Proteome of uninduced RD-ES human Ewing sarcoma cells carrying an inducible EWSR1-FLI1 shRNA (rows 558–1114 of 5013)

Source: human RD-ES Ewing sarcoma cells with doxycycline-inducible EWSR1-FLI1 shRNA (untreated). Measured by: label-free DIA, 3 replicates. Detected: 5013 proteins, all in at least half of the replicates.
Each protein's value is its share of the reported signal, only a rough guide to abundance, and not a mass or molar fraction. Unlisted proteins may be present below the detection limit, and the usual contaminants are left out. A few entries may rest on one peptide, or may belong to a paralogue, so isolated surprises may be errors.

rank,gene,amount (%)
558,CLIP2,0.034
559,GSR,0.034
560,SARS1,0.033
561,CTNND1,0.033
562,SCRIB,0.033
563,PKP1,0.033
564,ALDH7A1,0.033
565,ME1,0.033
566,CTPS1,0.033
567,OTUD6B,0.033
568,RRM1,0.033
569,HSD17B4,0.032
570,PBX2,0.032
571,PPHLN1,0.032
572,NDUFA12,0.032
573,SRSF3,0.032
574,XRN2,0.032
575,ELAVL1,0.032
576,TTN,0.032
577,PREP,0.032
578,SEC31A,0.032
579,IPO4,0.032
580,SRRT,0.032
581,PDCD11,0.032
582,NIBAN2,0.032
583,SRSF7,0.032
584,FARSB,0.032
585,TFG,0.032
586,SYNE2,0.032
587,BBS9,0.032
588,DCTN1,0.032
589,RBM14,0.032
590,ANP32B,0.032
591,NOP56,0.032
592,EIF3F,0.031
593,UHRF1,0.031
594,MACROH2A1,0.031
595,DDX3X,0.031
596,DDX47,0.031
597,NOP2,0.031
598,HSD17B12,0.031
599,GDI1,0.031
600,DYNC1LI1,0.031
601,ZFYVE19,0.031
602,GSPT1,0.031
603,BCAT1,0.031
604,PSMD12,0.031
605,BUB3,0.031
606,MMS22L,0.03
607,HNRNPDL,0.03
608,PSMA4,0.03
609,ALDH9A1,0.03
610,AHNAK2,0.03
611,FEN1,0.03
612,LARP1,0.03
613,ACTR1A,0.03
614,GTPBP4,0.03
615,LAP3,0.03
616,ZC3H15,0.03
617,DYNC2H1,0.03
618,H3-3A,0.03
619,ERP29,0.03
620,EIF3M,0.03
621,SLC25A5,0.03
622,FBL,0.03
623,EIF2A,0.03
624,TALDO1,0.03
625,MSH2,0.03
626,BOP1,0.03
627,DOCK5,0.029
628,CES1,0.029
629,OAT,0.029
630,SUPT6H,0.029
631,EHD1,0.029
632,SNRNP70,0.029
633,UQCRC2,0.029
634,PSMB5,0.029
635,RBM46,0.029
636,RPRD2,0.029
637,FUBP3,0.029
638,ATL3,0.029
639,HMGB2,0.029
640,RDX,0.029
641,PDCD6IP,0.029
642,YME1L1,0.029
643,PSMB4,0.029
644,RIPOR1,0.029
645,ARCN1,0.029
646,UTS2,0.029
647,DNMT1,0.029
648,HNRNPH3,0.029
649,VASP,0.028
650,KPNA4,0.028
651,NCF2,0.028
652,FAU,0.028
653,PYGB,0.028
654,CHORDC1,0.028
655,RPS24,0.028
656,SEC22B,0.028
657,EIF4B,0.028
658,CTSB,0.028
659,DDX18,0.028
660,DLD,0.028
661,STT3A,0.028
662,BCLAF1,0.027
663,SNRPA1,0.027
664,COL14A1,0.027
665,ACOT7,0.027
666,PAK2,0.027
667,MACF1,0.027
668,ARPC4,0.027
669,NUP93,0.027
670,AIMP1,0.027
671,SNRPD1,0.027
672,SAR1A,0.027
673,AKR1B1,0.027
674,HIP1R,0.027
675,CEP135,0.027
676,SF1,0.027
677,ACIN1,0.027
678,MAPK1,0.027
679,MTREX,0.027
680,BAG6,0.027
681,AP2B1,0.027
682,XPO5,0.027
683,DOCK4,0.027
684,RPLP2,0.027
685,BZW1,0.027
686,RPL38,0.027
687,TRIO,0.026
688,TOP1,0.026
689,TTLL12,0.026
690,NOLC1,0.026
691,SDHA,0.026
692,PRDX4,0.026
693,ATP5F1C,0.026
694,TARDBP,0.026
695,ANXA11,0.026
696,ESD,0.026
697,COTL1,0.026
698,BAZ1B,0.025
699,CALU,0.025
700,PLS3,0.025
701,ADSS2,0.025
702,ANXA7,0.025
703,PAFAH1B1,0.025
704,FXR1,0.025
705,DCTN2,0.025
706,NUDT21,0.025
707,RRP12,0.025
708,H3C1,0.025
709,TMPO,0.025
710,RBM8A,0.025
711,RBM12,0.025
712,SAMD9,0.025
713,SUPT5H,0.025
714,UBE2N,0.025
715,CALD1,0.025
716,IGF2BP3,0.024
717,ATM,0.024
718,PSMA7,0.024
719,RTRAF,0.024
720,PSMA3,0.024
721,OTUB1,0.024
722,AIFM1,0.024
723,CTNNA1,0.024
724,RPL34,0.024
725,CDC5L,0.024
726,ATXN10,0.024
727,TRA2B,0.024
728,HNRNPAB,0.024
729,PGM2,0.024
730,PSMD8,0.024
731,SKP1,0.024
732,CAV1,0.024
733,ATP6V1A,0.024
734,LMAN1,0.024
735,DNAJA2,0.024
736,TRIP12,0.024
737,MIF,0.024
738,ARHGAP1,0.024
739,SEC24C,0.024
740,DBR1,0.024
741,GBF1,0.024
742,SUGT1,0.024
743,TIPARP,0.024
744,SEPTIN9,0.023
745,HARS1,0.023
746,EIF3H,0.023
747,RAB35,0.023
748,SCRN1,0.023
749,LASP1,0.023
750,PLCB4,0.023
751,KATNAL2,0.023
752,NUP205,0.023
753,TRAPPC9,0.023
754,CHD4,0.023
755,ECPAS,0.023
756,ECHS1,0.023
757,LETM1,0.023
758,FNBP1,0.023
759,DDX39A,0.023
760,IDE,0.023
761,PSME1,0.023
762,GBP2,0.023
763,SMS,0.023
764,SNRPA,0.023
765,BCAP31,0.023
766,NDUFS1,0.023
767,ADSL,0.022
768,U2SURP,0.022
769,MRPL16,0.022
770,SF3A3,0.022
771,CYB5B,0.022
772,BTF3L4,0.022
773,PSME2,0.022
774,SLC25A24,0.022
775,TBL3,0.022
776,SSR1,0.022
777,SYNE1,0.022
778,APMAP,0.022
779,TES,0.022
780,TXNDC5,0.022
781,DIAPH1,0.022
782,ANP32A,0.022
783,AKR1A1,0.022
784,PPP5C,0.022
785,PSMB2,0.022
786,DSTN,0.022
787,PPIP5K2,0.022
788,NSFL1C,0.022
789,TJP1,0.022
790,ARPC3,0.022
791,GNB1,0.021
792,MDN1,0.021
793,HMGCS1,0.021
794,AP1B1,0.021
795,NUP62,0.021
796,ANKRD17,0.021
797,PGAM4,0.021
798,ELP3,0.021
799,NUDT5,0.021
800,G3BP2,0.021
801,NCBP1,0.021
802,EIF4A2,0.021
803,NME2,0.021
804,P3H1,0.021
805,MTHFD2,0.021
806,GPS1,0.021
807,SRP14,0.021
808,TRAPPC12,0.021
809,VAT1,0.021
810,SRP54,0.021
811,FARSA,0.021
812,OGA,0.021
813,LONP1,0.021
814,GET3,0.021
815,RAB2A,0.021
816,LMAN2,0.021
817,SRM,0.021
818,RNPS1,0.021
819,ARF4,0.021
820,ENG,0.02
821,FKBP3,0.02
822,TPM4,0.02
823,TSN,0.02
824,PFKM,0.02
825,CCDC47,0.02
826,WDR12,0.02
827,KTN1,0.02
828,SUB1,0.02
829,RBM39,0.02
830,SMC2,0.02
831,FCF1,0.02
832,PLAA,0.02
833,CYFIP1,0.02
834,PDLIM5,0.02
835,STAT1,0.02
836,FDPS,0.02
837,TPP2,0.02
838,ERP44,0.02
839,CARS2,0.02
840,DUT,0.02
841,GOT1,0.02
842,TXNL1,0.02
843,DPP3,0.02
844,ELP1,0.02
845,ADAR,0.02
846,REM1,0.02
847,MYO1B,0.02
848,ARIH2,0.02
849,MYO1C,0.02
850,UBE2K,0.02
851,SMARCA5,0.02
852,USO1,0.02
853,FKBP1A,0.02
854,MYH14,0.019
855,PLCD1,0.019
856,EML4,0.019
857,HK2,0.019
858,COPE,0.019
859,TOMM40,0.019
860,CAT,0.019
861,CYCS,0.019
862,LRRC47,0.019
863,TRIP6,0.019
864,HACD3,0.019
865,ERAL1,0.019
866,H3C15,0.019
867,PRPF6,0.019
868,NPLOC4,0.019
869,NCAPD2,0.019
870,TAGLN,0.019
871,UMPS,0.019
872,H1-10,0.019
873,ANP32E,0.019
874,PRRC2C,0.019
875,ATP1B3,0.019
876,PSMD5,0.019
877,CTTN,0.019
878,PPA2,0.019
879,FANCD2,0.019
880,MAT2B,0.019
881,SACS,0.019
882,HAT1,0.019
883,MTPAP,0.019
884,ATXN2L,0.019
885,DLST,0.019
886,NAMPT,0.019
887,ASNS,0.019
888,ATP6V1B2,0.019
889,RALGPS2,0.019
890,DDX42,0.019
891,ATP5PO,0.019
892,DYNC1LI2,0.019
893,ALDH3A2,0.019
894,UBAP2L,0.019
895,IGF2BP2,0.018
896,SRPRB,0.018
897,RAB14,0.018
898,UBE2O,0.018
899,MTCH2,0.018
900,NCKAP1,0.018
901,RRM2,0.018
902,TUBAL3,0.018
903,SMU1,0.018
904,TOP2A,0.018
905,AIMP2,0.018
906,COX4I1,0.018
907,RALY,0.018
908,SRCAP,0.018
909,CPSF1,0.018
910,EIF5,0.018
911,SART3,0.018
912,PSMB3,0.018
913,RSU1,0.018
914,NANS,0.018
915,CYC1,0.018
916,FAM167B,0.018
917,NDUFS2,0.018
918,CAPNS1,0.018
919,CSNK2B,0.018
920,DYNLL1,0.018
921,UFD1,0.018
922,MCAM,0.018
923,LAMA3,0.017
924,GPATCH4,0.017
925,MYOF,0.017
926,SEC23A,0.017
927,APOE,0.017
928,TRIM25,0.017
929,PGM1,0.017
930,MT-CO2,0.017
931,SSR4,0.017
932,RBM25,0.017
933,HM13,0.017
934,RDH11,0.017
935,VAPA,0.017
936,GEMIN5,0.017
937,TNC,0.017
938,PLCG1,0.017
939,AP2M1,0.017
940,SEC63,0.017
941,ALCAM,0.017
942,SRP72,0.017
943,ARPC1A,0.017
944,AP3B1,0.017
945,SKIC2,0.017
946,ARFGAP2,0.017
947,NLN,0.017
948,CLPTM1,0.017
949,PC,0.017
950,CHD3,0.017
951,MTHFD1L,0.017
952,NLE1,0.017
953,FLII,0.017
954,MTA2,0.017
955,FTSJ3,0.017
956,KALRN,0.017
957,DST,0.017
958,OGDH,0.016
959,DDX24,0.016
960,RPAP3,0.016
961,PDLIM7,0.016
962,LAMB1,0.016
963,TOMM22,0.016
964,AKAP12,0.016
965,EMC1,0.016
966,RANBP2,0.016
967,EIF2S3,0.016
968,XPO7,0.016
969,UCHL5,0.016
970,PHYHD1,0.016
971,PAFAH1B2,0.016
972,IPO9,0.016
973,IARS2,0.016
974,MAD2L1,0.016
975,EDC4,0.016
976,GSTO1,0.016
977,HDAC2,0.016
978,TWF1,0.016
979,PRDX5,0.016
980,CAPZA2,0.016
981,MAGI3,0.016
982,CPSF7,0.016
983,PITRM1,0.016
984,MRTO4,0.016
985,SNRNP40,0.016
986,SAFB,0.016
987,TOPBP1,0.016
988,PSMD14,0.016
989,XPOT,0.016
990,NEDD4L,0.016
991,ACAA2,0.016
992,FERMT2,0.016
993,CDV3,0.016
994,INF2,0.016
995,SFXN1,0.016
996,HK1,0.016
997,CAMSAP2,0.016
998,ACO1,0.016
999,PSMD4,0.016
1000,ABCF2,0.016
1001,MAN2A1,0.015
1002,HCFC1,0.015
1003,CPNE1,0.015
1004,ACTG2,0.015
1005,PDHB,0.015
1006,CIRBP,0.015
1007,PARD3,0.015
1008,HMGB1,0.015
1009,PES1,0.015
1010,SEC61G,0.015
1011,EPHA2,0.015
1012,KPNA6,0.015
1013,PPM1B,0.015
1014,MACROH2A2,0.015
1015,TXN,0.015
1016,GSTM3,0.015
1017,FAM91A1,0.015
1018,RAB10,0.015
1019,RPS12,0.015
1020,PPID,0.015
1021,NUP133,0.015
1022,TMEM43,0.015
1023,RECQL,0.015
1024,PLOD1,0.015
1025,CPSF6,0.015
1026,TIPRL,0.015
1027,STAT3,0.015
1028,UBR1,0.015
1029,ACSL3,0.015
1030,PKP4,0.015
1031,VILL,0.015
1032,LUC7L2,0.015
1033,RBM3,0.015
1034,THOP1,0.015
1035,WDR77,0.015
1036,DKC1,0.015
1037,RAC1,0.015
1038,HP1BP3,0.015
1039,EDF1,0.015
1040,TNPO3,0.015
1041,PSMD6,0.015
1042,NELFB,0.015
1043,TUBA8,0.015
1044,DNAJB11,0.015
1045,POLR2B,0.015
1046,PNN,0.015
1047,MLEC,0.015
1048,DHX16,0.015
1049,UBE2I,0.015
1050,EWSR1,0.015
1051,CYRIB,0.015
1052,RPL37A,0.014
1053,IQGAP2,0.014
1054,PSMB7,0.014
1055,HADH,0.014
1056,SMARCC1,0.014
1057,UNC45A,0.014
1058,FAF2,0.014
1059,GALNT2,0.014
1060,BAG2,0.014
1061,PFN2,0.014
1062,ASAP2,0.014
1063,NQO1,0.014
1064,MAN2C1,0.014
1065,TXLNA,0.014
1066,TOMM70,0.014
1067,GAPVD1,0.014
1068,AGPS,0.014
1069,SETD2,0.014
1070,ACTL6A,0.014
1071,TUBA4A,0.014
1072,PLIN3,0.014
1073,PFKL,0.014
1074,MAP1A,0.014
1075,DNAJC9,0.014
1076,AQR,0.014
1077,LIMA1,0.014
1078,TMED10,0.014
1079,GLUD1,0.014
1080,PSPC1,0.014
1081,MYO7A,0.014
1082,HEATR1,0.014
1083,CNDP2,0.014
1084,HPRT1,0.014
1085,BARD1,0.014
1086,GNAI3,0.014
1087,VPS26A,0.014
1088,PGAM5,0.014
1089,SHC1,0.014
1090,PRPF40A,0.014
1091,ATP5MG,0.014
1092,OTUD4,0.014
1093,DAZAP1,0.014
1094,DDX23,0.014
1095,SPAG9,0.014
1096,PCDHGC4,0.014
1097,CCDC86,0.014
1098,PSMD7,0.013
1099,CPSF3,0.013
1100,IKBIP,0.013
1101,CSNK2A2,0.013
1102,VBP1,0.013
1103,MZT1,0.013
1104,NVL,0.013
1105,RCOR1,0.013
1106,PMVK,0.013
1107,ELAC2,0.013
1108,ATP5PB,0.013
1109,SRSF2,0.013
1110,SEC23IP,0.013
1111,GNAI2,0.013
1112,MYG1,0.013
1113,PABPN1,0.013
1114,PPIL1,0.013